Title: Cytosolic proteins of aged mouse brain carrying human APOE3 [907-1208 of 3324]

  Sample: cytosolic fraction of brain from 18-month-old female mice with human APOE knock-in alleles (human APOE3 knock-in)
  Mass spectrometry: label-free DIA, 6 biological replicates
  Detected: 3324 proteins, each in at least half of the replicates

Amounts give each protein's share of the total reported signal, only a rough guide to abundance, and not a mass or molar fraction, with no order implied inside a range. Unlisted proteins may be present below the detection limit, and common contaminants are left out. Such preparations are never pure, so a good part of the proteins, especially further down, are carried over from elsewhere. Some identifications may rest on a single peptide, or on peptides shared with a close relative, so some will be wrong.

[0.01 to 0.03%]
  Abi2 Abl interactor 2: usual location: cell projection and lamellipodium
  Abr Active breakpoint cluster region-related protein: usual location: cell projection and dendritic spine
  Acaa1a 3-ketoacyl-CoA thiolase A, peroxisomal: usual location: peroxisome
  Acaca Acetyl-CoA carboxylase 1: usual location: cytoplasm and cytosol
  Acads Short-chain specific acyl-CoA dehydrogenase, mitochondrial: usual location: mitochondrion
  Acan Aggrecan core protein: usual location: secreted and extracellular space
  Actn4 Alpha-actinin-4: usual location: nucleus and cytoplasm
  Acy1 Aminoacylase-1: usual location: cytoplasm
  Add2 Beta-adducin: usual location: cytoplasm and cytoskeleton
  Adissp Adipose-secreted signaling protein: usual location: secreted
  Adprs ADP-ribosylhydrolase ARH3: usual location: nucleus and cytoplasm
  Adsl Adenylosuccinate lyase
  Ak4 Adenylate kinase 4, mitochondrial: usual location: mitochondrion
  Ak5 Adenylate kinase isoenzyme 5: usual location: cytoplasm
  Akr1b7 Aldo-keto reductase family 1 member B7: usual location: cytoplasm
  Akr1b8 Aldose reductase-related protein 2: usual location: cytoplasm
  Akr7a2 Aflatoxin B1 aldehyde reductase member 2: usual location: mitochondrion and Golgi
  Aldh4a1 Delta-1-pyrroline-5-carboxylate dehydrogenase, mitochondrial: usual location: mitochondrion
  Alyref THO complex subunit 4: usual location: nucleus and cytoplasm
  Ap1g1 AP-1 complex subunit gamma-1: usual location: Golgi and cytoplasmic vesicle
  Ap3d1 AP-3 complex subunit delta-1: usual location: cytoplasm and Golgi
  Ap3m2 AP-3 complex subunit mu-2: usual location: Golgi and cytoplasmic vesicle membrane
  Apeh Acylamino-acid-releasing enzyme: usual location: cytoplasm
  Appl1 DCC-interacting protein 13-alpha: usual location: early endosome membrane and nucleus
  Arf6 ADP-ribosylation factor 6: usual location: cytoplasm and cytosol
  Arfgap1 ADP-ribosylation factor GTPase-activating protein 1: usual location: cytoplasm and Golgi
  Arl8a ADP-ribosylation factor-like protein 8A: usual location: late endosome membrane and lysosome
  Asns Asparagine synthetase [glutamine-hydrolyzing]
  Atcay Caytaxin: usual location: cell projection and axon
  Atp2b4 Plasma membrane calcium-transporting ATPase 4: usual location: membrane and cell projection
  Atp5f1c ATP synthase F(1) complex subunit gamma, mitochondrial: usual location: mitochondrion
  Atp5po ATP synthase peripheral stalk subunit OSCP, mitochondrial: usual location: mitochondrion
  Atp8a1 Phospholipid-transporting ATPase IA: usual location: cytoplasmic vesicle and secretory vesicle
  Atpaf1 ATP synthase mitochondrial F1 complex assembly factor 1: usual location: mitochondrion
  Bles03 UPF0696 protein C11orf68 homolog
  Bsn Protein bassoon: usual location: cytoplasm and presynaptic active zone
  C1qa Complement C1q subcomponent subunit A: usual location: secreted and cell surface
  C1qb Complement C1q subcomponent subunit B: usual location: secreted and cell surface
  Cadm3 Cell adhesion molecule 3: usual location: cell membrane and cell junction
  Camk1d Calcium/calmodulin-dependent protein kinase type 1D: usual location: cytoplasm and nucleus
  Camk2d Calcium/calmodulin-dependent protein kinase type II subunit delta: usual location: cell membrane and sarcolemma
  Camk4 Calcium/calmodulin-dependent protein kinase type IV: usual location: cytoplasm and nucleus
  Capn2 Calpain-2 catalytic subunit: usual location: cytoplasm and cell membrane
  Capza1 F-actin-capping protein subunit alpha-1: usual location: cytoplasm and cytoskeleton
  Carmil2 Capping protein, Arp2/3 and myosin-I linker protein 2: usual location: cytoplasm and cytoskeleton
  Cars1 Cysteine--tRNA ligase, cytoplasmic: usual location: cytoplasm
  Cbl E3 ubiquitin-protein ligase CBL: usual location: cytoplasm and cell membrane
  Cd47 Leukocyte surface antigen CD47: usual location: cell membrane
  Cdipt CDP-diacylglycerol--inositol 3-phosphatidyltransferase: usual location: endoplasmic reticulum and cell membrane
  Cdv3 Protein CDV3: usual location: cytoplasm
  Celf2 CUGBP Elav-like family member 2: usual location: nucleus and cytoplasm
  Clstn1 Calsyntenin-1: usual location: postsynaptic cell membrane and endoplasmic reticulum
  Coasy Bifunctional coenzyme A synthase: usual location: cytoplasm and mitochondrion
  Cryab Alpha-crystallin B chain: usual location: cytoplasm and cytosol
  Cryz Quinone oxidoreductase: usual location: cytoplasm
  Cstb Cystatin-B: usual location: cytoplasm
  Cul1 Cullin-1
  Cul3 Cullin-3: usual location: nucleus and Golgi
  Cul5 Cullin-5: usual location: nucleus
  Cygb Cytoglobin: usual location: cytoplasm and nucleus
  Czib CXXC motif containing zinc binding protein
  Dbnl Drebrin-like protein: usual location: cytoplasm and cytoskeleton
  Dctn4 Dynactin subunit 4: usual location: cytoplasm and cytoskeleton
  Ddah2 Putative hydrolase DDAH2: usual location: cytoplasm and mitochondrion
  Ddc Aromatic-L-amino-acid decarboxylase
  Ddx1 ATP-dependent RNA helicase DDX1: usual location: nucleus and cytoplasm
  Ddx17 Probable ATP-dependent RNA helicase DDX17: usual location: nucleus and nucleolus
  Ddx3x ATP-dependent RNA helicase DDX3X: usual location: cell membrane and nucleus
  Ddx5 Probable ATP-dependent RNA helicase DDX5: usual location: nucleus and nucleolus
  Ddx6 Probable ATP-dependent RNA helicase DDX6: usual location: cytoplasm and p-body
  Denr Density-regulated protein: usual location: cytoplasm
  Dhx15 ATP-dependent RNA helicase DHX15: usual location: nucleus and nucleolus
  Diras1 GTP-binding protein Di-Ras1: usual location: cell membrane
  Dlg2 Disks large homolog 2: usual location: cell membrane and postsynaptic density
  Efr3b Protein EFR3 homolog B: usual location: cell membrane and cytoplasm
  Eif2a Eukaryotic translation initiation factor 2A
  Eif3a Eukaryotic translation initiation factor 3 subunit A: usual location: cytoplasm and cytoskeleton
  Eif3b Eukaryotic translation initiation factor 3 subunit B: usual location: cytoplasm and stress granule
  Eif3l Eukaryotic translation initiation factor 3 subunit L: usual location: cytoplasm
  Eif5 Eukaryotic translation initiation factor 5: usual location: cytoplasm
  Eml1 Echinoderm microtubule-associated protein-like 1: usual location: cytoplasm and perinuclear region
  Eps15l1 Epidermal growth factor receptor substrate 15-like 1: usual location: cell membrane and nucleus
  Etf1 Eukaryotic peptide chain release factor subunit 1: usual location: cytoplasm
  Fdps Farnesyl pyrophosphate synthase: usual location: cytoplasm
  Fxr2 RNA-binding protein FXR2: usual location: cytoplasm and cytoplasmic ribonucleoprotein granule
  Gad2 Glutamate decarboxylase 2: usual location: cytoplasm and cytosol
  Gart Trifunctional purine biosynthetic protein adenosine-3
  Gclm Glutamate--cysteine ligase regulatory subunit
  Gfus GDP-L-fucose synthase
  Git1 ARF GTPase-activating protein GIT1: usual location: cytoplasm and presynapse
  Gmppb Mannose-1-phosphate guanylyltransferase catalytic subunit beta: usual location: cytoplasm
  Gmpr GMP reductase 1
  Gna11 Guanine nucleotide-binding protein subunit alpha-11: usual location: cell membrane and cytoplasm
  Gnaz Guanine nucleotide-binding protein G(z) subunit alpha: usual location: membrane
  Gnl1 Guanine nucleotide-binding protein-like 1
  Gnpda1 Glucosamine-6-phosphate deaminase 1: usual location: cytoplasm
  Gnpda2 Glucosamine-6-phosphate deaminase 2: usual location: cytoplasm
  Gphn Gephyrin: usual location: postsynaptic cell membrane and cell membrane
  Gpm6b Neuronal membrane glycoprotein M6-b: usual location: membrane and cell membrane
  Gprin1 G protein-regulated inducer of neurite outgrowth 1: usual location: cell membrane and cell projection
  Grk2 Beta-adrenergic receptor kinase 1: usual location: cytoplasm and cell membrane
  Gsn Gelsolin: usual location: cytoplasm and cytoskeleton
  Gstm7 Glutathione S-transferase Mu 7: usual location: cytoplasm
  Hadhb Trifunctional enzyme subunit beta, mitochondrial: usual location: mitochondrion and endoplasmic reticulum
  Hapln1 Hyaluronan and proteoglycan link protein 1: usual location: secreted and extracellular space
  Hbs1l HBS1-like protein: usual location: cytoplasm
  Hdgf Hepatoma-derived growth factor: usual location: nucleus and cytoplasm
  Hdgfl3 Hepatoma-derived growth factor-related protein 3: usual location: nucleus
  Hexb Beta-hexosaminidase subunit beta: usual location: lysosome and cytoplasmic vesicle
  Hgs Hepatocyte growth factor-regulated tyrosine kinase substrate: usual location: cytoplasm and early endosome membrane
  Hibch 3-hydroxyisobutyryl-CoA hydrolase, mitochondrial: usual location: mitochondrion
  Hint2 Adenosine 5'-monophosphoramidase HINT2: usual location: mitochondrion
  Hnrnpab Heterogeneous nuclear ribonucleoprotein A/B: usual location: nucleus and cytoplasm
  Hnrnpf Heterogeneous nuclear ribonucleoprotein F: usual location: nucleus and nucleoplasm
  Hpcal1 Hippocalcin-like protein 1: usual location: membrane
  Hpcal4 Hippocalcin-like protein 4
  Icam5 Intercellular adhesion molecule 5: usual location: membrane
  Ide Insulin-degrading enzyme: usual location: cytoplasm and cytosol
  Ighm Immunoglobulin heavy constant mu: usual location: secreted and cell membrane
  Igsf8 Immunoglobulin superfamily member 8: usual location: cell membrane
  Impact Protein IMPACT: usual location: cytoplasm
  Inpp1 Inositol polyphosphate 1-phosphatase
  Isoc1 Isochorismatase domain-containing protein 1
  Isoc2a Isochorismatase domain-containing protein 2A: usual location: cytoplasm and nucleus
  Itpa Inosine triphosphate pyrophosphatase: usual location: cytoplasm
  Itpka Inositol-trisphosphate 3-kinase A: usual location: cytoplasm and cytoskeleton
  Ivd Isovaleryl-CoA dehydrogenase, mitochondrial: usual location: mitochondrion
  Jpt1 Jupiter microtubule associated homolog 1: usual location: nucleus and cytoplasm
  Kars1 Lysine--tRNA ligase: usual location: cytoplasm and cytosol
  Kbtbd11 Kelch repeat and BTB domain-containing protein 11
  Kgd4 Alpha-ketoglutarate dehydrogenase component 4: usual location: mitochondrion
  Kiaa0513 Uncharacterized protein KIAA0513
  Kif1a Kinesin-like protein KIF1A: usual location: cytoplasm and cytoskeleton
  Kif21a Kinesin-like protein KIF21A: usual location: cytoplasm and cytoskeleton
  Kif2a Kinesin-like protein KIF2A: usual location: cytoplasm and cytoskeleton
  Kif5b Kinesin-1 heavy chain: usual location: cytoplasm and cytoskeleton
  Klc1 Kinesin light chain 1: usual location: cell projection and growth cone
  Lonp1 Lon protease homolog, mitochondrial: usual location: mitochondrion
  Lrrc47 Leucine-rich repeat-containing protein 47
  Lsamp Limbic system-associated membrane protein: usual location: cell membrane
  Madd MAP kinase-activating death domain protein: usual location: cell membrane and cytoplasm
  Map7d1 MAP7 domain-containing protein 1: usual location: cytoplasm and cytoskeleton
  Mars1 Methionine--tRNA ligase, cytoplasmic: usual location: cytoplasm and cytosol
  Me3 NADP-dependent malic enzyme, mitochondrial: usual location: mitochondrion
  Mog Myelin-oligodendrocyte glycoprotein: usual location: membrane
  Mpp1 55 kDa erythrocyte membrane protein: usual location: cell membrane and cell projection
  Mpst 3-mercaptopyruvate sulfurtransferase: usual location: cytoplasm and mitochondrion
  Mtap S-methyl-5'-thioadenosine phosphorylase: usual location: cytoplasm and nucleus
  Myg1 MYG1 exonuclease: usual location: nucleus and nucleoplasm
  Naca Nascent polypeptide-associated complex subunit alpha, muscle-specific form: usual location: cytoplasm and nucleus
  Nae1 NEDD8-activating enzyme E1 regulatory subunit: usual location: cell membrane
  Nagk N-acetyl-D-glucosamine kinase
  Naxd ATP-dependent (S)-NAD(P)H-hydrate dehydratase: usual location: mitochondrion
  Nbea Neurobeachin: usual location: membrane and endomembrane system
  Ncald Neurocalcin-delta
  Ndrg3 Protein NDRG3
  Nebl LIM zinc-binding domain-containing Nebulette: usual location: cytoplasm
  Nisch Nischarin: usual location: cell membrane and cytoplasm
  Nit1 Deaminated glutathione amidase: usual location: mitochondrion and cytoplasm
  Nmt1 Glycylpeptide N-tetradecanoyltransferase 1: usual location: cytoplasm and cytosol
  Nol3 Nucleolar protein 3: usual location: cytoplasm and mitochondrion
  Nrcam Neuronal cell adhesion molecule: usual location: cell membrane and cell projection
  Nudc Nuclear migration protein nudC: usual location: cytoplasm and cytoskeleton
  Nudt5 ADP-sugar pyrophosphatase: usual location: nucleus
  Numbl Numb-like protein: usual location: cytoplasm
  Nutf2 Nuclear transport factor 2: usual location: cytoplasm and cytosol
  Oxsr1 Serine/threonine-protein kinase OSR1: usual location: cytoplasm
  Pa2g4 Proliferation-associated protein 2G4: usual location: cytoplasm and nucleus
  Paip1 Polyadenylate-binding protein-interacting protein 1: usual location: cytoplasm
  Pak2 Serine/threonine-protein kinase PAK 2: usual location: cytoplasm and nucleus
  Pak3 Serine/threonine-protein kinase PAK 3: usual location: cytoplasm
  Palm Paralemmin-1: usual location: cell membrane and cell projection
  Pcca Propionyl-CoA carboxylase alpha chain, mitochondrial: usual location: mitochondrion
  Pccb Propionyl-CoA carboxylase beta chain, mitochondrial: usual location: mitochondrion
  Pde1a Dual specificity calcium/calmodulin-dependent 3',5'-cyclic nucleotide phosphodiesterase 1A: usual location: cell projection and cilium
  Pde6d Retinal rod rhodopsin-sensitive cGMP 3',5'-cyclic phosphodiesterase subunit delta: usual location: cytoplasm and cytosol
  Pdhx Pyruvate dehydrogenase protein X component, mitochondrial: usual location: mitochondrion
  Pdia4 Protein disulfide-isomerase A4: usual location: endoplasmic reticulum and melanosome
  Pdpk1 3-phosphoinositide-dependent protein kinase 1: usual location: cytoplasm and nucleus
  Pdxdc1 Pyridoxal-dependent decarboxylase domain-containing protein 1
  Pfdn2 Prefoldin subunit 2: usual location: nucleus and cytoplasm
  Pgm3 Phosphoacetylglucosamine mutase
  Picalm Phosphatidylinositol-binding clathrin assembly protein: usual location: cell membrane and membrane
  Pip4k2c Phosphatidylinositol 5-phosphate 4-kinase type-2 gamma: usual location: endoplasmic reticulum and cytoplasm
  Pithd1 PITH domain-containing protein 1: usual location: cytoplasm
  Plcxd3 PI-PLC X domain-containing protein 3: usual location: cytoplasm
  Plec Plectin: usual location: cytoplasm and cytoskeleton
  Plpp3 Phospholipid phosphatase 3: usual location: cell membrane and basolateral cell membrane
  Pnp Purine nucleoside phosphorylase: usual location: cytoplasm
  Pnpo Pyridoxine-5'-phosphate oxidase
  Pon1 Serum paraoxonase/arylesterase 1: usual location: secreted and extracellular space
  Ppm1a Protein phosphatase 1A: usual location: nucleus and cytoplasm
  Ppm1e Protein phosphatase 1E: usual location: nucleus and cytoplasm
  Ppp1r11 E3 ubiquitin-protein ligase PPP1R11
  Ppp2r5c Serine/threonine-protein phosphatase 2A 56 kDa regulatory subunit gamma isoform: usual location: nucleus and chromosome
  Ppp2r5e Serine/threonine-protein phosphatase 2A 56 kDa regulatory subunit epsilon isoform: usual location: cytoplasm
  Prkaca cAMP-dependent protein kinase catalytic subunit alpha: usual location: cytoplasm and cell membrane
  Prkar2a cAMP-dependent protein kinase type II-alpha regulatory subunit: usual location: cytoplasm and cell membrane
  Prkcb Protein kinase C beta type: usual location: cytoplasm and nucleus
  Prkcsh Glucosidase 2 subunit beta: usual location: endoplasmic reticulum
  Prxl2a Peroxiredoxin-like 2A: usual location: cytoplasm and secreted
  Prxl2b Prostamide/prostaglandin F synthase: usual location: cytoplasm and cytosol
  Psmd4 26S proteasome non-ATPase regulatory subunit 4
  Psmd6 26S proteasome non-ATPase regulatory subunit 6
  Psmd8 26S proteasome non-ATPase regulatory subunit 8
  Ptk2b Protein-tyrosine kinase 2-beta: usual location: cytoplasm and perinuclear region
  Pts 6-pyruvoyl tetrahydrobiopterin synthase
  Pzp Pregnancy zone protein: usual location: secreted
  Q8C3W1 Uncharacterized protein C1orf198 homolog: usual location: cytoplasm
  QNG1 Queuosine 5'-phosphate N-glycosylase/hydrolase
  Rab18 Ras-related protein Rab-18: usual location: endoplasmic reticulum and Golgi
  Rab3c Ras-related protein Rab-3C: usual location: cell membrane
  Rab3gap2 Rab3 GTPase-activating protein non-catalytic subunit: usual location: cytoplasm and endoplasmic reticulum
  Ranbp1 Ran-specific GTPase-activating protein
  Ranbp3 Ran-binding protein 3: usual location: cytoplasm and nucleus
  Rap1gap2 Rap1 GTPase-activating protein 2: usual location: cytoplasm
  Rars1 Arginine--tRNA ligase, cytoplasmic: usual location: cytoplasm and cytosol
  Rbp1 Retinol-binding protein 1: usual location: cytoplasm and lipid droplet
  Relch RAB11-binding protein RELCH: usual location: recycling endosome and Golgi
  Rhoa Transforming protein RhoA: usual location: cell membrane and cytoplasm
  Rnmt mRNA cap guanine-N(7) methyltransferase: usual location: nucleus
  Rph3a Rabphilin-3A: usual location: cytoplasmic vesicle and secretory vesicle
  Rpl15 Large ribosomal subunit protein eL15: usual location: cytoplasm
  Rpl19 Large ribosomal subunit protein eL19: usual location: cytoplasm
  Rpl38 Large ribosomal subunit protein eL38: usual location: cytoplasm
  Rps11 Small ribosomal subunit protein uS17: usual location: cytoplasm and nucleus
  Rps17 Small ribosomal subunit protein eS17: usual location: cytoplasm and nucleus
  Rps20 Small ribosomal subunit protein uS10: usual location: cytoplasm
  Rps4x Small ribosomal subunit protein eS4: usual location: cytoplasm and nucleus
  Ruvbl1 RuvB-like 1: usual location: nucleus and nucleoplasm
  S100a1 Protein S100-A1: usual location: cytoplasm and sarcoplasmic reticulum
  Scamp5 Secretory carrier-associated membrane protein 5: usual location: cell membrane and Golgi
  Scg2 Secretogranin-2: usual location: secreted
  Scp2 Sterol carrier protein 2: usual location: cytoplasm and peroxisome
  Scrn3 Secernin-3
  Sec31a Protein transport protein Sec31A: usual location: cytoplasm and cytoplasmic vesicle
  Serpinb6 Serpin B6: usual location: cytoplasm
  Sf1 Splicing factor 1: usual location: nucleus
  Sgta Small glutamine-rich tetratricopeptide repeat-containing protein alpha: usual location: cytoplasm and nucleus
  Sgtb Small glutamine-rich tetratricopeptide repeat-containing protein beta
  Sh3bgrl3 SH3 domain-binding glutamic acid-rich-like protein 3: usual location: cytoplasm and cytosol
  Sirpa Tyrosine-protein phosphatase non-receptor type substrate 1: usual location: membrane
  Slc20a2 Sodium-dependent phosphate transporter 2: usual location: cell membrane and apical cell membrane
  Smap2 Stromal membrane-associated protein 2: usual location: cytoplasm
  Snx27 Sorting nexin-27: usual location: early endosome membrane and cytoplasm
  Snx3 Sorting nexin-3: usual location: early endosome and cytoplasmic vesicle
  Sord Sorbitol dehydrogenase: usual location: mitochondrion and cell projection
  Sri Sorcin: usual location: cytoplasm and sarcoplasmic reticulum membrane
  Srsf2 Serine/arginine-rich splicing factor 2: usual location: nucleus and nucleoplasm
  Stk32c Serine/threonine-protein kinase 32C
  Strap Serine-threonine kinase receptor-associated protein: usual location: cytoplasm and nucleus
  Stxbp2 Syntaxin-binding protein 2
  Sub1 Activated RNA polymerase II transcriptional coactivator p15: usual location: nucleus
  Sult4a1 Sulfotransferase 4A1: usual location: cytoplasm
  Tagln2 Transgelin-2
  Tango2 Transport and Golgi organization 2 homolog: usual location: cytoplasm and mitochondrion
  Tars1 Threonine--tRNA ligase 1, cytoplasmic: usual location: cytoplasm
  Tbc1d24 TBC1 domain family member 24: usual location: cell membrane and cytoplasm
  Tceal5 Transcription elongation factor A protein-like 5: usual location: nucleus
  Tgm2 Protein-glutamine gamma-glutamyltransferase 2: usual location: cytoplasm and cytosol
  Them4 Acyl-coenzyme A thioesterase THEM4: usual location: cell membrane and cell projection
  Tiprl TIP41-like protein: usual location: cytoplasm
  Tmem263 Transmembrane protein 263: usual location: membrane
  Tom1 Target of Myb1 membrane trafficking protein: usual location: cytoplasm and endosome membrane
  Tpd52 Tumor protein D52
  Tpd52l2 Tumor protein D54
  Tpm1 Tropomyosin alpha-1 chain: usual location: cytoplasm and cytoskeleton
  Tpp1 Tripeptidyl-peptidase 1: usual location: lysosome and melanosome
  Tpp2 Tripeptidyl-peptidase 2: usual location: cytoplasm and nucleus
  Trap1 Heat shock protein 75 kDa, mitochondrial: usual location: mitochondrion
  Trappc3 Trafficking protein particle complex subunit 3: usual location: Golgi and endoplasmic reticulum
  Trim2 Tripartite motif-containing protein 2: usual location: cytoplasm
  Trim3 Tripartite motif-containing protein 3: usual location: cytoplasm and early endosome
  Ttc1 Tetratricopeptide repeat protein 1
  Ttyh1 Protein tweety homolog 1: usual location: cell membrane
  Twf2 Twinfilin-2: usual location: cytoplasm and cytoskeleton
  Ube2d3 Ubiquitin-conjugating enzyme E2 D3: usual location: cell membrane and endosome membrane
  Ube2k Ubiquitin-conjugating enzyme E2 K: usual location: cytoplasm
  Ubfd1 Ubiquitin domain-containing protein UBFD1
  Ubxn6 UBX domain-containing protein 6: usual location: cytoplasm and cytosol
  Vars1 Valine--tRNA ligase
  Vcl Vinculin: usual location: cell membrane and cell junction
  Vdac2 Non-selective voltage-gated ion channel VDAC2: usual location: mitochondrion and membrane
  Vdac3 Non-selective voltage-gated ion channel VDAC3: usual location: mitochondrion and membrane
  Wdr13 WD repeat-containing protein 13: usual location: nucleus
  Wdr37 WD repeat-containing protein 37: usual location: cytoplasm and nucleus
  Wdr54 WD repeat-containing protein 54: usual location: vesicle and cytoplasm
  Wdr7 WD repeat-containing protein 7
  Ykt6 Synaptobrevin homolog YKT6: usual location: cytoplasm and cytosol

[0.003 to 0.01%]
  Abi1 Abl interactor 1: usual location: cytoplasm and nucleus
  Aldh1b1 Aldehyde dehydrogenase X, mitochondrial: usual location: mitochondrion
  Atg3 Ubiquitin-like-conjugating enzyme ATG3: usual location: cytoplasm
  Copa Coatomer subunit alpha: usual location: cytoplasm and Golgi
  Cul2 Cullin-2: usual location: nucleus
  Ephx2 Bifunctional epoxide hydrolase 2: usual location: cytoplasm and peroxisome
  Fubp1 Far upstream element-binding protein 1: usual location: nucleus
  Gdap1l1 Ganglioside-induced differentiation-associated protein 1-like 1
  Hnrnpa0 Heterogeneous nuclear ribonucleoprotein A0: usual location: nucleus
  Padi2 Protein-arginine deiminase type-2: usual location: cytoplasm
  Reep2 Receptor expression-enhancing protein 2: usual location: membrane
  Snrpd3 Small nuclear ribonucleoprotein Sm D3: usual location: cytoplasm and cytosol
  Tnpo2 Transportin-2: usual location: cytoplasm and nucleus